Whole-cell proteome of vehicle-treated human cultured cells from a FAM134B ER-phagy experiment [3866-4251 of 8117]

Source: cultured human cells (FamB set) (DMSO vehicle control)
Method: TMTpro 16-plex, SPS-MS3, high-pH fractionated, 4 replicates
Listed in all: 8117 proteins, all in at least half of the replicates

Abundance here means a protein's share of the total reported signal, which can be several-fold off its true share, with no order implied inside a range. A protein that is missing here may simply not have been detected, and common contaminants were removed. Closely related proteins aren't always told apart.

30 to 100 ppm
ABCD4 (Lysosomal cobalamin transporter ABCD4)
ABHD11 (sn-1-specific diacylglycerol lipase ABHD11)
ABRAXAS1 (BRCA1-A complex subunit Abraxas 1)
ACAD8 (Isobutyryl-CoA dehydrogenase, mitochondrial)
ACSF3 (Malonate--CoA ligase ACSF3, mitochondrial)
AGO1 (Protein argonaute-1)
AK1 (Adenylate kinase isoenzyme 1)
ALG11 (GDP-Man:Man(3)GlcNAc(2)-PP-Dol alpha-1,2-mannosyltransferase)
ANAPC4 (Anaphase-promoting complex subunit 4)
ANKRD54 (Ankyrin repeat domain-containing protein 54)
APBB1 (Amyloid beta precursor protein binding family B member 1)
APIP (Methylthioribulose-1-phosphate dehydratase)
ARFRP1 (ADP-ribosylation factor-related protein 1)
ARHGAP23 (Rho GTPase-activating protein 23)
ARL8B (ADP-ribosylation factor-like protein 8B)
ARMCX2 (Armadillo repeat-containing X-linked protein 2)
ARPC1A (Actin-related protein 2/3 complex subunit 1A)
ASCC1 (Activating signal cointegrator 1 complex subunit 1)
ATAD3B (ATPase family AAA domain-containing protein 3B)
ATG16L1 (Autophagy-related protein 16-1)
ATG2A (Autophagy-related protein 2 homolog A)
ATP5ME (ATP synthase F(0) complex subunit e, mitochondrial)
ATP6AP2 (Renin receptor)
ATP6V1F (V-type proton ATPase subunit F)
BABAM1 (BRISC and BRCA1-A complex member 1)
BAP1 (Ubiquitin carboxyl-terminal hydrolase BAP1)
BCL2L1 (Bcl-2-like protein 1)
BIRC2 (Baculoviral IAP repeat-containing protein 2)
BLTP2 (Bridge-like lipid transfer protein family member 2)
BNIP2 (BCL2/adenovirus E1B 19 kDa protein-interacting protein 2)
BRD1 (Bromodomain-containing protein 1)
BROX (BRO1 domain-containing protein BROX)
BRPF1 (Peregrin)
BSDC1 (BSD domain-containing protein 1)
BUB1 (Mitotic checkpoint serine/threonine-protein kinase BUB1)
BUD13 (BUD13 homolog)
C19orf53 (Leydig cell tumor 10 kDa protein homolog)
CAPZA2 (F-actin-capping protein subunit alpha-2)
CASP7 (Caspase-7)
CBL (E3 ubiquitin-protein ligase CBL)
CCDC102A (Coiled-coil domain-containing protein 102A)
CCDC12 (Coiled-coil domain-containing protein 12)
CCDC134 (Coiled-coil domain-containing protein 134)
CCDC137 (Coiled-coil domain-containing protein 137)
CCDC14 (Coiled-coil domain-containing protein 14)
CCDC186 (Coiled-coil domain-containing protein 186)
CCDC9 (Coiled-coil domain-containing protein 9)
CCNL1 (Cyclin-L1)
CDC42EP1 (Cdc42 effector protein 1)
CDK4 (Cyclin-dependent kinase 4)
CENPK (Centromere protein K)
CENPN (Centromere protein N)
CENPQ (Centromere protein Q)
CEP128 (Centrosomal protein of 128 kDa)
CEP192 (Centrosomal protein of 192 kDa)
CEP290 (Centrosomal protein of 290 kDa)
CEP78 (Centrosomal protein of 78 kDa)
CFAP20 (Cilia- and flagella-associated protein 20)
CHCHD2 (Coiled-coil-helix-coiled-coil-helix domain-containing protein 2)
CHCHD6 (MICOS complex subunit MIC25)
CHD6 (Chromodomain-helicase-DNA-binding protein 6)
CHMP2B (Charged multivesicular body protein 2b)
CHMP6 (Charged multivesicular body protein 6)
CHURC1 (Protein Churchill)
CISD1 (CDGSH iron-sulfur domain-containing protein 1)
CISD3 (CDGSH iron-sulfur domain-containing protein 3, mitochondrial)
CLEC16A (Protein CLEC16A)
CLGN (Calmegin)
CLK1 (Dual specificity protein kinase CLK1)
CLPP (ATP-dependent Clp protease proteolytic subunit, mitochondrial)
COA3 (Cytochrome c oxidase assembly factor 3 homolog, mitochondrial)
COMMD1 (COMM domain-containing protein 1)
COMMD8 (COMM domain-containing protein 8)
CRELD1 (Protein disulfide isomerase CRELD1)
CRYAB (Alpha-crystallin B chain)
CTNNAL1 (Alpha-catulin)
CYP20A1 (Cytochrome P450 20A1)
DBI (Acyl-CoA-binding protein)
DCAF6 (DDB1- and CUL4-associated factor 6)
DCAF7 (DDB1- and CUL4-associated factor 7)
DCUN1D5 (DCN1-like protein 5)
DDI2 (Protein DDI1 homolog 2)
DDX43 (Probable ATP-dependent RNA helicase DDX43)
DHTKD1 (2-oxoadipate dehydrogenase complex component E1)
DPH6 (Diphthine--ammonia ligase)
DRAP1 (Dr1-associated corepressor)
DROSHA (Ribonuclease 3)
DSP (Desmoplakin)
ECD (Protein ecdysoneless homolog)
EDIL3 (EGF-like repeat and discoidin I-like domain-containing protein 3)
ELAVL2 (ELAV-like protein 2)
ELP4 (Elongator complex protein 4)
EPB41L1 (Band 4.1-like protein 1)
ERBB2 (Receptor tyrosine-protein kinase erbB-2)
ERCC5 (DNA excision repair protein ERCC-5)
ERCC6 (DNA excision repair protein ERCC-6)
ERGIC1 (Endoplasmic reticulum-Golgi intermediate compartment protein 1)
ETFDH (Electron transfer flavoprotein-ubiquinone oxidoreductase, mitochondrial)
ETHE1 (Persulfide dioxygenase ETHE1, mitochondrial)
ETNK1 (Ethanolamine kinase 1)
ETV6 (Transcription factor ETV6)
EXOC6 (Exocyst complex component 6)
FADS1 (Acyl-CoA (8-3)-desaturase)
FADS3 (Fatty acid desaturase 3)
FAM76B (Protein FAM76B)
FARP2 (FERM, ARHGEF and pleckstrin domain-containing protein 2)
FBXO30 (F-box only protein 30)
FBXO7 (F-box only protein 7)
FERMT1 (Fermitin family homolog 1)
FIS1 (Mitochondrial fission 1 protein)
FLCN (Folliculin)
FNDC3B (Fibronectin type III domain-containing protein 3B)
FNIP1 (Folliculin-interacting protein 1)
FRA10AC1 (Protein FRA10AC1)
FSAF1 (40S small subunit processome assembly factor 1)
FTH1 (Ferritin heavy chain)
FXN (Frataxin, mitochondrial)
GALNS (N-acetylgalactosamine-6-sulfatase)
GET4 (Golgi to ER traffic protein 4 homolog)
GIT2 (ARF GTPase-activating protein GIT2)
GLRX5 (Glutaredoxin-related protein 5, mitochondrial)
GLTP (Glycolipid transfer protein)
GM2A (Ganglioside GM2 activator)
GPAA1 (GPI-anchor transamidase component GPAA1)
GPATCH1 (G patch domain-containing protein 1)
GPC4 (Glypican-4)
GPC6 (Glypican-6)
GPD1L (Glycerol-3-phosphate dehydrogenase 1-like protein)
GPRC5A (Retinoic acid-induced protein 3)
GPS2 (G protein pathway suppressor 2)
GRPEL2 (GrpE protein homolog 2, mitochondrial)
GSE1 (Genetic suppressor element 1)
GSK3A (Glycogen synthase kinase-3 alpha)
GSPT2 (Eukaryotic peptide chain release factor GTP-binding subunit ERF3B)
GTF2H3 (General transcription factor IIH subunit 3)
GTF2H4 (General transcription factor IIH subunit 4)
GTPBP6 (Putative GTP-binding protein 6)
GTSE1 (G2 and S phase-expressed protein 1)
GXYLT1 (Glucoside xylosyltransferase 1)
H1-4 (Histone H1.4)
HAGH (Hydroxyacylglutathione hydrolase, mitochondrial)
HEBP2 (Heme-binding protein 2)
HGH1 (Protein HGH1 homolog)
HINT1 (Adenosine 5'-monophosphoramidase HINT1)
HIRA (Protein HIRA)
HSPB8 (Heat shock protein beta-8)
ICE1 (Little elongation complex subunit 1)
ICE2 (Little elongation complex subunit 2)
IDI1 (Isopentenyl-diphosphate Delta-isomerase 1)
IKBKB (Inhibitor of nuclear factor kappa-B kinase subunit beta)
IMP3 (U3 small nucleolar ribonucleoprotein protein IMP3)
IRF2BP1 (Interferon regulatory factor 2-binding protein 1)
ITPR1 (Inositol 1,4,5-trisphosphate-gated calcium channel ITPR1)
JUND (Transcription factor JunD)
KANSL1 (KAT8 regulatory NSL complex subunit 1)
KAT5 (Histone acetyltransferase KAT5)
KIF13B (Kinesin-like protein KIF13B)
KIF1C (Kinesin-like protein KIF1C)
KIF5A (Kinesin heavy chain isoform 5A)
KLHDC4 (Kelch domain-containing protein 4)
KRAS (GTPase KRas)
LAMC2 (Laminin subunit gamma-2)
LANCL1 (Glutathione S-transferase LANCL1)
LARP4B (La-related protein 4B)
LDLRAP1 (Low density lipoprotein receptor adapter protein 1)
LEMD2 (LEM domain-containing protein 2)
LEO1 (RNA polymerase-associated protein LEO1)
LIG4 (DNA ligase 4)
LPIN1 (Phosphatidate phosphatase LPIN1)
LPIN2 (Phosphatidate phosphatase LPIN2)
LRRC57 (Leucine-rich repeat-containing protein 57)
LRRFIP2 (Leucine-rich repeat flightless-interacting protein 2)
LRSAM1 (E3 ubiquitin-protein ligase LRSAM1)
MAGI3 (Membrane-associated guanylate kinase, WW and PDZ domain-containing protein 3)
MAN1A2 (Mannosyl-oligosaccharide 1,2-alpha-mannosidase IB)
MAPRE3 (Microtubule-associated protein RP/EB family member 3)
MARS2 (Methionine--tRNA ligase, mitochondrial)
MBD2 (Methyl-CpG-binding domain protein 2)
MEAF6 (Chromatin modification-related protein MEAF6)
MED25 (Mediator of RNA polymerase II transcription subunit 25)
MED8 (Mediator of RNA polymerase II transcription subunit 8)
METTL14 (N(6)-adenosine-methyltransferase non-catalytic subunit METTL14)
MIER1 (Mesoderm induction early response protein 1)
MKLN1 (Muskelin)
MMS22L (Protein MMS22-like)
MRM3 (rRNA methyltransferase 3, mitochondrial)
MRPL16 (Large ribosomal subunit protein uL16m)
MRPL50 (Large ribosomal subunit protein mL50)
MRPL9 (Large ribosomal subunit protein bL9m)
MRTFB (Myocardin-related transcription factor B)
MT-CO2 (Cytochrome c oxidase subunit 2)
MTERF4 (Transcription termination factor 4, mitochondrial)
MTMR1 (Phosphatidylinositol-3-phosphate phosphatase MTMR1)
MTX3 (Metaxin-3)
MVB12A (Multivesicular body subunit 12A)
MZT2B (Mitotic-spindle organizing protein 2B)
NCAPH2 (Condensin-2 complex subunit H2)
NCK1 (SH2/SH3 adapter protein NCK1)
NDN (Necdin)
NDUFA12 (NADH dehydrogenase [ubiquinone] 1 alpha subcomplex subunit 12)
NDUFA6 (NADH dehydrogenase [ubiquinone] 1 alpha subcomplex subunit 6)
NDUFB7 (NADH dehydrogenase [ubiquinone] 1 beta subcomplex subunit 7)
NECAP1 (Adaptin ear-binding coat-associated protein 1)
NECAP2 (Adaptin ear-binding coat-associated protein 2)
NFAT5 (Nuclear factor of activated T-cells 5)
NFYC (Nuclear transcription factor Y subunit gamma)
NMNAT1 (Nicotinamide/nicotinic acid mononucleotide adenylyltransferase 1)
NTMT1 (N-terminal Xaa-Pro-Lys N-methyltransferase 1)
NUBP1 (Cytosolic Fe-S cluster assembly factor NUBP1)
NUBPL (Iron-sulfur cluster transfer protein NUBPL)
NUDCD2 (NudC domain-containing protein 2)
NUP43 (Nucleoporin Nup43)
OSBPL11 (Oxysterol-binding protein-related protein 11)
OSBPL3 (Oxysterol-binding protein-related protein 3)
OSTC (Oligosaccharyltransferase complex subunit OSTC)
OXSM (3-oxoacyl-[acyl-carrier-protein] synthase, mitochondrial)
PACS1 (Phosphofurin acidic cluster sorting protein 1)
PAGE2 (P antigen family member 2)
PAN2 (PAN2-PAN3 deadenylation complex catalytic subunit PAN2)
PANK4 (4'-phosphopantetheine phosphatase)
PATL1 (Protein PAT1 homolog 1)
PBXIP1 (Pre-B-cell leukemia transcription factor-interacting protein 1)
PDPK1 (3-phosphoinositide-dependent protein kinase 1)
PDRG1 (p53 and DNA damage-regulated protein 1)
PEX19 (Peroxisomal biogenesis factor 19)
PGLS (6-phosphogluconolactonase)
PHF10 (PHD finger protein 10)
PHF2 (Lysine-specific demethylase PHF2)
PHF23 (PHD finger protein 23)
PIBF1 (Progesterone-induced-blocking factor 1)
PIGG (GPI ethanolamine phosphate transferase 2, catalytic subunit)
PIH1D1 (PIH1 domain-containing protein 1)
PKMYT1 (Membrane-associated tyrosine- and threonine-specific cdc2-inhibitory kinase)
PLCB2 (1-phosphatidylinositol 4,5-bisphosphate phosphodiesterase beta-2)
PLCD1 (1-phosphatidylinositol 4,5-bisphosphate phosphodiesterase delta-1)
PLD2 (Phospholipase D2)
PMVK (Phosphomevalonate kinase)
PNISR (Arginine/serine-rich protein PNISR)
PNKP (Bifunctional polynucleotide phosphatase/kinase)
PNPLA8 (Calcium-independent phospholipase A2-gamma)
POLR2G (DNA-directed RNA polymerase II subunit RPB7)
POLR2J (DNA-directed RNA polymerase II subunit RPB11-a)
POMK (Protein O-mannose kinase)
POTEE (POTE ankyrin domain family member E)
PPIL3 (Peptidyl-prolyl cis-trans isomerase-like 3)
PPM1F (Protein phosphatase 1F)
PPP1R2 (Protein phosphatase inhibitor 2)
PRDM10 (PR domain zinc finger protein 10)
PRDX4 (Peroxiredoxin-4)
PRKAR2B (cAMP-dependent protein kinase type II-beta regulatory subunit)
PRKRIP1 (PRKR-interacting protein 1)
PSMB8 (Proteasome subunit beta type-8)
PSMG1 (Proteasome assembly chaperone 1)
PTPRK (Receptor-type tyrosine-protein phosphatase kappa)
PTRHD1 (Putative peptidyl-tRNA hydrolase PTRHD1)
PUM2 (Pumilio homolog 2)
PUS7L (Pseudouridylate synthase PUS7L)
Q6ZSR9 (Uncharacterized protein FLJ45252)
RAB27A (Ras-related protein Rab-27A)
RAB5A (Ras-related protein Rab-5A)
RAB6B (Ras-related protein Rab-6B)
RAB8B (Ras-related protein Rab-8B)
RABGGTB (Geranylgeranyl transferase type-2 subunit beta)
RABL3 (Rab-like protein 3)
RALGAPB (Ral GTPase-activating protein subunit beta)
RANBP9 (Ran-binding protein 9)
RAP1A (Ras-related protein Rap-1A)
RBFA (Putative ribosome-binding factor A, mitochondrial)
RBIS (Ribosomal biogenesis factor)
RBM7 (RNA-binding protein 7)
RBMS1 (RNA-binding motif, single-stranded-interacting protein 1)
RCC1L (RCC1-like G exchanging factor-like protein)
RCOR3 (REST corepressor 3)
REEP4 (Receptor expression-enhancing protein 4)
RFTN1 (Raftlin)
RHOBTB3 (Rho-related BTB domain-containing protein 3)
RHOG (Rho-related GTP-binding protein RhoG)
RIOK2 (Serine/threonine-protein kinase RIO2)
RIOX1 (Ribosomal oxygenase 1)
RMND5A (E3 ubiquitin-protein transferase RMND5A)
RNF123 (E3 ubiquitin-protein ligase RNF123)
RNF185 (E3 ubiquitin-protein ligase RNF185)
RP9 (Retinitis pigmentosa 9 protein)
RPL35 (Large ribosomal subunit protein uL29)
RPLP1 (Large ribosomal subunit protein P1)
RPS6KB1 (Ribosomal protein S6 kinase beta-1)
RPUSD2 (Pseudouridylate synthase RPUSD2)
RPUSD3 (Mitochondrial mRNA pseudouridine synthase RPUSD3)
RRAGA (Ras-related GTP-binding protein A)
RXRB (Retinoic acid receptor RXR-beta)
SAMD1 (Sterile alpha motif domain-containing protein 1)
SAR1B (Small COPII coat GTPase SAR1B)
SCAI (Protein SCAI)
SCAMP1 (Secretory carrier-associated membrane protein 1)
SCD (Stearoyl-CoA desaturase)
SCLY (Selenocysteine lyase)
SDC2 (Syndecan-2)
SDF2 (Stromal cell-derived factor 2)
SEC11C (Signal peptidase complex catalytic subunit SEC11C)
SENP6 (Sentrin-specific protease 6)
SEPTIN3 (Neuronal-specific septin-3)
SEPTIN8 (Septin-8)
SETDB1 (Histone-lysine N-methyltransferase SETDB1)
SIRPA (Tyrosine-protein phosphatase non-receptor type substrate 1)
SLC33A1 (Acetyl-coenzyme A transporter 1)
SLC43A3 (Equilibrative nucleobase transporter 1)
SLC44A1 (Choline transporter-like protein 1)
SMCR8 (Guanine nucleotide exchange protein SMCR8)
SMG5 (Nonsense-mediated mRNA decay factor SMG5)
SMG9 (Nonsense-mediated mRNA decay factor SMG9)
SMNDC1 (Survival of motor neuron-related-splicing factor 30)
SNF8 (Vacuolar-sorting protein SNF8)
SNRPD1 (Small nuclear ribonucleoprotein Sm D1)
SNU13 (NHP2-like protein 1)
SNX15 (Sorting nexin-15)
SNX18 (Sorting nexin-18)
SNX27 (Sorting nexin-27)
SORT1 (Sortilin)
SPAG1 (Sperm-associated antigen 1)
SPAG7 (Sperm-associated antigen 7)
SPART (Spartin)
SPAST (Spastin)
SPOP (Speckle-type POZ protein)
SPOUT1 (28S rRNA (uridine-N(3))-methyltransferase)
SRSF6 (Serine/arginine-rich splicing factor 6)
STRN4 (Striatin-4)
STX1B (Syntaxin-1B)
SUDS3 (Sin3 histone deacetylase corepressor complex component SDS3)
SUMF2 (Inactive C-alpha-formylglycine-generating enzyme 2)
SUMO3 (Small ubiquitin-related modifier 3)
SYVN1 (E3 ubiquitin-protein ligase synoviolin)
TACO1 (Translational activator of cytochrome c oxidase 1)
TAP2 (Antigen peptide transporter 2)
TAPBP (Tapasin)
TBC1D2 (TBC1 domain family member 2A)
TDP2 (Tyrosyl-DNA phosphodiesterase 2)
TDRD7 (Tudor domain-containing protein 7)
TENM2 (Teneurin-2)
TERF1 (Telomeric repeat-binding factor 1)
TEX2 (Testis-expressed protein 2)
TEX264 (Testis-expressed protein 264)
TMEM126A (Transmembrane protein 126A)
TMEM165 (Putative divalent cation/proton antiporter TMEM165)
TMEM209 (Transmembrane protein 209)
TMEM223 (Transmembrane protein 223)
TMEM237 (Transmembrane protein 237)
TOMM22 (Mitochondrial import receptor subunit TOM22 homolog)
TOMM5 (Mitochondrial import receptor subunit TOM5 homolog)
TP53I11 (Tumor protein p53-inducible protein 11)
TRA2A (Transformer-2 protein homolog alpha)
TRAFD1 (TRAF-type zinc finger domain-containing protein 1)
TRAPPC11 (Trafficking protein particle complex subunit 11)
TRIM3 (Tripartite motif-containing protein 3)
TRIOBP (TRIO and F-actin-binding protein)
TTC14 (Tetratricopeptide repeat protein 14)
TTI2 (TELO2-interacting protein 2)
TUBGCP6 (Gamma-tubulin complex component 6)
UBQLN2 (Ubiquilin-2)
UBQLN4 (Ubiquilin-4)
UEVLD (Ubiquitin-conjugating enzyme E2 variant 3)
UHRF2 (E3 ubiquitin-protein ligase UHRF2)
USF2 (Upstream stimulatory factor 2)
VKORC1L1 (Vitamin K epoxide reductase complex subunit 1-like protein 1)
VPS28 (Vacuolar protein sorting-associated protein 28 homolog)
VPS35L (VPS35 endosomal protein-sorting factor-like)
VPS36 (Vacuolar protein-sorting-associated protein 36)
VPS39 (Vam6/Vps39-like protein)
VPS8 (Vacuolar protein sorting-associated protein 8 homolog)
VTI1B (Vesicle transport through interaction with t-SNAREs homolog 1B)
WBP2 (WW domain-binding protein 2)
WDR45B (WD repeat domain phosphoinositide-interacting protein 3)
WDR47 (WD repeat-containing protein 47)
WDR55 (WD repeat-containing protein 55)
WDR62 (WD repeat-containing protein 62)
WDR7 (WD repeat-containing protein 7)
ZBTB14 (Zinc finger and BTB domain-containing protein 14)
ZC3HAV1L (Zinc finger CCCH-type antiviral protein 1-like)
ZC3HC1 (Zinc finger C3HC-type protein 1)
ZFAND6 (AN1-type zinc finger protein 6)
ZFP36L1 (mRNA decay activator protein ZFP36L1)
ZFP91 (E3 ubiquitin-protein ligase ZFP91)
ZFPL1 (Zinc finger protein-like 1)
ZMAT2 (Zinc finger matrin-type protein 2)
ZNF316 (Zinc finger protein 316)
ZNF318 (Zinc finger protein 318)
ZNF532 (Zinc finger protein 532)